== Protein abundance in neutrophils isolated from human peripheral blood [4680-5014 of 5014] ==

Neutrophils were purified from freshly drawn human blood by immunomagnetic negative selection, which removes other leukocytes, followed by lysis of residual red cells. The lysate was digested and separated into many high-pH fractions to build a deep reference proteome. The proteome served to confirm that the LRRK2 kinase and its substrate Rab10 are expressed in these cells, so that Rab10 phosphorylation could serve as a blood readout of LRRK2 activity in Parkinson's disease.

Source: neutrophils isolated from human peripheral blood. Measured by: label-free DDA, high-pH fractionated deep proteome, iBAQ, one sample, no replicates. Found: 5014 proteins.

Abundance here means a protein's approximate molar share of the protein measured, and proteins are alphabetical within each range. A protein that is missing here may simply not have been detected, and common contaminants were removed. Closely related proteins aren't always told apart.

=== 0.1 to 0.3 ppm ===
symbol	name
AACS	Acetoacetyl-CoA synthetase
ABCA7	Phospholipid-transporting ATPase ABCA7
ABHD4	(Lyso)-N-acylphosphatidylethanolamine lipase
ACACA	Acetyl-CoA carboxylase 1
ACTR5	Actin-related protein 5
ACY1	Aminoacylase-1
AFAP1	Actin filament-associated protein 1
AKAP17A	A-kinase anchor protein 17A
ALOX15	Polyunsaturated fatty acid lipoxygenase ALOX15
ANAPC1	Anaphase-promoting complex subunit 1
ANAPC7	Anaphase-promoting complex subunit 7
ANGEL2	Protein angel homolog 2
ANKHD1	Ankyrin repeat and KH domain-containing protein 1
ANKRD27	Ankyrin repeat domain-containing protein 27
ANKZF1	tRNA endonuclease ANKZF1
APPL2	DCC-interacting protein 13-beta
ARHGEF12	Rho guanine nucleotide exchange factor 12
ARSD	Arylsulfatase D
ASCC1	Activating signal cointegrator 1 complex subunit 1
ASS1	Argininosuccinate synthase
ATF7IP	Activating transcription factor 7-interacting protein 1
ATP2B1	Plasma membrane calcium-transporting ATPase 1
ATP7A	Copper-transporting ATPase 1
ATRX	Transcriptional regulator ATRX
AXIN1	Axin-1
BANP	Protein BANP
BAZ2A	Bromodomain adjacent to zinc finger domain protein 2A
BCAS3	BCAS3 microtubule associated cell migration factor
BLTP2	Bridge-like lipid transfer protein family member 2
BPNT2	Golgi-resident adenosine 3',5'-bisphosphate 3'-phosphatase
BRD1	Bromodomain-containing protein 1
BRD7	Bromodomain-containing protein 7
BTN3A1	Butyrophilin subfamily 3 member A1
BUD13	BUD13 homolog
C8A	Complement component C8 alpha chain
CABIN1	Calcineurin-binding protein cabin-1
CAMSAP1	Calmodulin-regulated spectrin-associated protein 1
CARD11	Caspase recruitment domain-containing protein 11
CASP2	Caspase-2
CCNK	Cyclin-K
CCP110	Centriolar coiled-coil protein of 110 kDa
CD2BP2	CD2 antigen cytoplasmic tail-binding protein 2
CDK12	Cyclin-dependent kinase 12
CDK13	Cyclin-dependent kinase 13
CDK16	Cyclin-dependent kinase 16
CENPC	Centromere protein C
CEP250	Centrosome-associated protein CEP250
CEP95	Centrosomal protein of 95 kDa
CETP	Cholesteryl ester transfer protein
CGAS	Cyclic GMP-AMP synthase
CHD1L	Chromodomain-helicase-DNA-binding protein 1-like
CHD3	Chromodomain-helicase-DNA-binding protein 3
CLK3	Dual specificity protein kinase CLK3
CLMN	Calmin
CLPX	ATP-dependent clpX-like chaperone, mitochondrial
COG6	Conserved oligomeric Golgi complex subunit 6
COG7	Conserved oligomeric Golgi complex subunit 7
COL6A1	Collagen alpha-1(VI) chain
COL6A3	Collagen alpha-3(VI) chain
CPD	Carboxypeptidase D
CREBRF	CREB3 regulatory factor
CTDSPL	CTD small phosphatase-like protein
CWC22	Pre-mRNA-splicing factor CWC22 homolog
DCP2	m7GpppN-mRNA hydrolase
DDX27	Probable ATP-dependent RNA helicase DDX27
DDX3Y	ATP-dependent RNA helicase DDX3Y
DDX60	Probable ATP-dependent RNA helicase DDX60
DEF8	Differentially expressed in FDCP 8 homolog
DENND4C	DENN domain-containing protein 4C
DEPDC5	GATOR1 complex protein DEPDC5
DGKQ	Diacylglycerol kinase theta
DHX30	ATP-dependent RNA helicase DHX30
DMXL2	DmX-like protein 2
DNMT1	DNA (cytosine-5)-methyltransferase 1
DOCK7	Dedicator of cytokinesis protein 7
DPY19L1	Protein C-mannosyl-transferase DPY19L1
DVL3	Segment polarity protein dishevelled homolog DVL-3
EDEM3	ER degradation-enhancing alpha-mannosidase-like protein 3
EIF2D	Eukaryotic translation initiation factor 2D
EIF4ENIF1	Eukaryotic translation initiation factor 4E transporter
ELAC2	Zinc phosphodiesterase ELAC protein 2
EOGT	EGF domain-specific O-linked N-acetylglucosamine transferase
EP300	Histone acetyltransferase p300
ERCC5	DNA excision repair protein ERCC-5
ERCC6L	DNA excision repair protein ERCC-6-like
ERICH1	Glutamate-rich protein 1
EXOC3L4	Exocyst complex component 3-like protein 4
FERRY3	Ferry endosomal RAB5 effector complex subunit 3
GATAD2B	Transcriptional repressor p66-beta
GBA2	Non-lysosomal glucosylceramidase
GIGYF1	GRB10-interacting GYF protein 1
GPATCH8	G patch domain-containing protein 8
GPN1	GPN-loop GTPase 1
GPR89B/GPR89A	Golgi pH regulator B
GRK5	G protein-coupled receptor kinase 5
GTF2H1	General transcription factor IIH subunit 1
GTF2H2C/GTF2H2	General transcription factor IIH subunit 2-like protein
GTF3C1	General transcription factor 3C polypeptide 1
GTF3C3	General transcription factor 3C polypeptide 3
GTF3C4	General transcription factor 3C polypeptide 4
HACE1	E3 ubiquitin-protein ligase HACE1
HAUS6	HAUS augmin-like complex subunit 6
HDAC3	Histone deacetylase 3
HEATR5A	HEAT repeat-containing protein 5A
HEATR6	HEAT repeat-containing protein 6
HEXIM1	Protein HEXIM1
HPS3	BLOC-2 complex member HPS3
HSCB	Iron-sulfur cluster co-chaperone protein HscB
IGF1R	Insulin-like growth factor 1 receptor
INTS2	Integrator complex subunit 2
IQCB1	IQ calmodulin-binding motif-containing protein 1
ITPKC	Inositol-trisphosphate 3-kinase C
ITPR3	Inositol 1,4,5-trisphosphate-gated calcium channel ITPR3
JAKMIP1	Janus kinase and microtubule-interacting protein 1
JMJD1C	Probable JmjC domain-containing histone demethylation protein 2C
KANK2	KN motif and ankyrin repeat domain-containing protein 2
KANSL1	KAT8 regulatory NSL complex subunit 1
KAT5	Histone acetyltransferase KAT5
KAT6A	Histone acetyltransferase KAT6A
KATNB1	Katanin p80 WD40 repeat-containing subunit B1
KCTD10	BTB/POZ domain-containing adapter for CUL3-mediated RhoA degradation protein 3
KCTD18	BTB/POZ domain-containing protein KCTD18
KDM4B	Lysine-specific demethylase 4B
KDM5A	Lysine-specific demethylase 5A
KDM6A/UTY	Lysine-specific demethylase 6A
KMT2B	Histone-lysine N-methyltransferase 2B
LRIF1	Ligand-dependent nuclear receptor-interacting factor 1
LRRC8D	Volume-regulated anion channel subunit LRRC8D
MAN2A2	Alpha-mannosidase 2x
MAN2B2	Epididymis-specific alpha-mannosidase
MANEA	Glycoprotein endo-alpha-1,2-mannosidase
MAPK8	Mitogen-activated protein kinase 8
MED12	Mediator of RNA polymerase II transcription subunit 12
MED14	Mediator of RNA polymerase II transcription subunit 14
MEPCE	7SK snRNA methylphosphate capping enzyme
MMAA	Methylmalonic aciduria type A protein, mitochondrial
MOCS3	Adenylyltransferase and sulfurtransferase MOCS3
MORF4L2	Mortality factor 4-like protein 2
MRPL3	Large ribosomal subunit protein uL3m
MRPL45	Large ribosomal subunit protein mL45
MRPS10	Small ribosomal subunit protein uS10m
MTF1	Metal regulatory transcription factor 1
MTG1	Mitochondrial ribosome-associated GTPase 1
NAIP	Baculoviral IAP repeat-containing protein 1
NBEAL1	Neurobeachin-like protein 1
NDUFAF7	Protein arginine methyltransferase NDUFAF7, mitochondrial
NEMF	Ribosome quality control complex subunit NEMF
NFKBIE	NF-kappa-B inhibitor epsilon
NFRKB	Nuclear factor related to kappa-B-binding protein
NKTR	NK-tumor recognition protein
NLRP1	NACHT, LRR and PYD domains-containing protein 1
NME7	Nucleoside diphosphate kinase homolog 7
NOL8	Nucleolar protein 8
NPC1	NPC intracellular cholesterol transporter 1
NSMCE4A	Non-structural maintenance of chromosomes element 4 homolog A
ORC5	Origin recognition complex subunit 5
PAM	Peptidyl-glycine alpha-amidating monooxygenase
PAN2	PAN2-PAN3 deadenylation complex catalytic subunit PAN2
PCM1	Pericentriolar material 1 protein
PCMTD1	Protein-L-isoaspartate O-methyltransferase domain-containing protein 1
PFKM	ATP-dependent 6-phosphofructokinase, muscle type
PGM5	Phosphoglucomutase-like protein 5
PGS1	CDP-diacylglycerol--glycerol-3-phosphate 3-phosphatidyltransferase, mitochondrial
PHF10	PHD finger protein 10
PHF21A	PHD finger protein 21A
PHRF1	PHD and RING finger domain-containing protein 1
PIEZO1	Piezo-type mechanosensitive ion channel component 1
PIGN	GPI ethanolamine phosphate transferase 1
PIK3C2A	Phosphatidylinositol 4-phosphate 3-kinase C2 domain-containing subunit alpha
PLCL1	Inactive phospholipase C-like protein 1
PLD3	5'-3' exonuclease PLD3
PLEKHO1	Pleckstrin homology domain-containing family O member 1
POLDIP2	Polymerase delta-interacting protein 2
POLR3A	DNA-directed RNA polymerase III subunit RPC1
POM121C	Nuclear envelope pore membrane protein POM 121C
POT1	Protection of telomeres protein 1
PPFIBP2	Liprin-beta-2
PPHLN1	Periphilin-1
PRMT9	Protein arginine N-methyltransferase 9
PUM1	Pumilio homolog 1
RALGAPA1	Ral GTPase-activating protein subunit alpha-1
RB1CC1	RB1-inducible coiled-coil protein 1
RBM19	Probable RNA-binding protein 19
RFC1	Replication factor C subunit 1
RGPD1/RGPD2	RANBP2-like and GRIP domain-containing protein 1
RGPD8	RANBP2-like and GRIP domain-containing protein 8
RINT1	RAD50-interacting protein 1
RMND1	Required for meiotic nuclear division protein 1 homolog
RNF25	E3 ubiquitin-protein ligase RNF25
RPS6KA4	Ribosomal protein S6 kinase alpha-4
RSBN1	Lysine-specific demethylase 9
RSPRY1	RING finger and SPRY domain-containing protein 1
RXRB	Retinoic acid receptor RXR-beta
SATB1	DNA-binding protein SATB1
SCML2	Sex comb on midleg-like protein 2
SCYL3	Protein-associating with the carboxyl-terminal domain of ezrin
SENP7	Sentrin-specific protease 7
SERPINA5	Plasma serine protease inhibitor
SERPINA7	Thyroxine-binding globulin
SETDB1	Histone-lysine N-methyltransferase SETDB1
SETMAR	Histone-lysine N-methyltransferase SETMAR
SHKBP1	SH3KBP1-binding protein 1
SIRT1	NAD-dependent protein deacetylase sirtuin-1
SIRT3	NAD-dependent protein deacetylase sirtuin-3, mitochondrial
SKI	Ski oncogene
SLC27A4	Long-chain fatty acid transport protein 4
SLC30A5	Proton-coupled zinc antiporter SLC30A5
SLC30A6	Zinc transporter 6
SMARCAL1	SWI/SNF-related matrix-associated actin-dependent regulator of chromatin subfamily A-like protein 1
SMC5	Structural maintenance of chromosomes protein 5
SMG5	Nonsense-mediated mRNA decay factor SMG5
SMG7	Nonsense-mediated mRNA decay factor SMG7
SOS1	Son of sevenless homolog 1
SP140	Nuclear body protein SP140
SPG7	Mitochondrial inner membrane m-AAA protease component paraplegin
SRCAP	Helicase SRCAP
SSH2	Protein phosphatase Slingshot homolog 2
STN1	CST complex subunit STN1
SYTL3	Synaptotagmin-like protein 3
SYVN1	E3 ubiquitin-protein ligase synoviolin
TAFAZZIN	Tafazzin
TANC2	Protein TANC2
TAPBPL	Tapasin-related protein
TBL1X	F-box-like/WD repeat-containing protein TBL1X
TBL2	Transducin beta-like protein 2
TCF25	Ribosome quality control complex subunit TCF25
TESK2	Dual specificity testis-specific protein kinase 2
TFIP11	Tuftelin-interacting protein 11
TIAM2	Rho guanine nucleotide exchange factor TIAM2
TK2	Thymidine kinase 2, mitochondrial
TMEM168	Transmembrane protein 168
TMEM94	Transmembrane protein 94
TNFAIP3	Tumor necrosis factor alpha-induced protein 3
TOMM40L	Mitochondrial import receptor subunit TOM40B
TRIM5	Tripartite motif-containing protein 5
TSC22D2	TSC22 domain family protein 2
TTC39C	Tetratricopeptide repeat protein 39C
TTC7A	Tetratricopeptide repeat protein 7A
TUBB2A	Tubulin beta-2A chain
UAP1	UDP-N-acetylhexosamine pyrophosphorylase
ULK1	Serine/threonine-protein kinase ULK1
UVSSA	UV-stimulated scaffold protein A
WDR12	Ribosome biogenesis protein WDR12
WDR47	WD repeat-containing protein 47
WWC3	Protein WWC3
XYLT1	Xylosyltransferase 1
ZC3H12C	Probable ribonuclease ZC3H12C
ZNF276	Zinc finger protein 276
ZNF346	Zinc finger protein 346
ZNF451	E3 SUMO-protein ligase ZNF451
ZNF592	Zinc finger protein 592
ZNF746/ZNF783/ZNF212	Zinc finger protein 746

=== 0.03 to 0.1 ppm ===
gene name	protein
ANKIB1	Ankyrin repeat and IBR domain-containing protein 1
ANKRD17	Ankyrin repeat domain-containing protein 17
AP4M1	AP-4 complex subunit mu-1
ATG2B	Autophagy-related protein 2 homolog B
BLTP1	Bridge-like lipid transfer protein family member 1
CAPN15	Calpain-15
CDC27	Cell division cycle protein 27 homolog
CRYBG3	Very large A-kinase anchor protein
DDX60L	Probable ATP-dependent RNA helicase DDX60-like
DIS3L	DIS3-like exonuclease 1
DOCK1	Dedicator of cytokinesis protein 1
DSP	Desmoplakin
EPPK1	Epiplakin
ERC2	ERC protein 2
ERCC4	DNA repair endonuclease XPF
EVI5	Ecotropic viral integration site 5 protein homolog
FBXL18	F-box/LRR-repeat protein 18
GEMIN4	Gem-associated protein 4
GON4L	GON-4-like protein
GTF2E1	General transcription factor IIE subunit 1
GTPBP10	GTP-binding protein 10
HDAC5	Histone deacetylase 5
HECTD4	Probable E3 ubiquitin-protein ligase HECTD4
HELZ2	3'-5' exoribonuclease HELZ2
HSD17B7	3-keto-steroid reductase/17-beta-hydroxysteroid dehydrogenase 7
ITSN1	Intersectin-1
KDM2B	Lysine-specific demethylase 2B
KIFC3	Kinesin-like protein KIFC3
KLHL9/KLHL13	Kelch-like protein 9
KMT2C	Histone-lysine N-methyltransferase 2C
KMT2D	Histone-lysine N-methyltransferase 2D
LCOR	Ligand-dependent corepressor
MAST2	Microtubule-associated serine/threonine-protein kinase 2
METTL13	eEF1A lysine and N-terminal methyltransferase
MICAL2	[F-actin]-monooxygenase MICAL2
MINK1	Misshapen-like kinase 1
MKI67	Proliferation marker protein Ki-67
MPDZ	Multiple PDZ domain protein
NCAPD2	Condensin complex subunit 1
NCOA1	Nuclear receptor coactivator 1
NF1	Neurofibromin
NOP14	Nucleolar protein 14
PCNT	Pericentrin
PHF11	PHD finger protein 11
PIBF1	Progesterone-induced-blocking factor 1
PIK3R6	Phosphoinositide 3-kinase regulatory subunit 6
PIKFYVE	1-phosphatidylinositol 3-phosphate 5-kinase
POLD1	DNA polymerase delta catalytic subunit
PUM3	Pumilio homolog 3
RESF1	Retroelement silencing factor 1
SBNO1	Protein strawberry notch homolog 1
SPEN	Msx2-interacting protein
STIM2	Stromal interaction molecule 2
STK25	Serine/threonine-protein kinase 25
SUGP2	SURP and G-patch domain-containing protein 2
SZT2	KICSTOR complex protein SZT2
TENM4	Teneurin-4
THADA	tRNA (32-2'-O)-methyltransferase regulator THADA
TNK2	Activated CDC42 kinase 1
TRAF7	E3 ubiquitin-protein ligase TRAF7
TTN	Titin
TUT4	Terminal uridylyltransferase 4
UBE3B	Ubiquitin-protein ligase E3B
UBP1	Upstream-binding protein 1
UBR5	E3 ubiquitin-protein ligase UBR5
USP34	Ubiquitin carboxyl-terminal hydrolase 34
VPS13B	Intermembrane lipid transfer protein VPS13B
VPS13D	Intermembrane lipid transfer protein VPS13D
XPO5	Exportin-5
ZNF318	Zinc finger protein 318

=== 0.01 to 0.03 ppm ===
gene	protein
BRPF1	Peregrin
FANCI	Fanconi anemia group I protein
HERC2	E3 ubiquitin-protein ligase HERC2
HIVEP2	Transcription factor HIVEP2
HSPG2	Basement membrane-specific heparan sulfate proteoglycan core protein
MARF1	Meiosis regulator and mRNA stability factor 1
NRDE2	Nuclear exosome regulator NRDE2
PTPRS/PTPRD	Receptor-type tyrosine-protein phosphatase S
SETD2	Histone-lysine N-methyltransferase SETD2
SYNM	Synemin
TNRC18	Trinucleotide repeat-containing gene 18 protein
TNRC6B	Trinucleotide repeat-containing gene 6B protein
TUBGCP6	Gamma-tubulin complex component 6